**Sus scrofa WD repeat domain 36 (WDR36)**

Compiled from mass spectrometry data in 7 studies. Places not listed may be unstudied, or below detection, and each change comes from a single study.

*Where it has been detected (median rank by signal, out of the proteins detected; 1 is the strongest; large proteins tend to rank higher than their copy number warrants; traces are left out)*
pancreatic ductal organoids; rank 2300 of 8300 (1 study)
pancreas; rank 3400 of 6500 (2 studies, 3200 to 3500)
longissimus dorsi muscle; rank 3400 of 5100 (1 study)
liver; rank 3900 of 5600 (1 study)
lung; rank 4000 of 6100 (1 study)
anterior pituitary cells; rank 4400 of 6400 (1 study)

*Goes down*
6 months vs 0 months old, small-body Lijiang pigs [longissimus dorsi muscle of small-body Lijiang pigs]: quantified only in small 0 mo (n=3)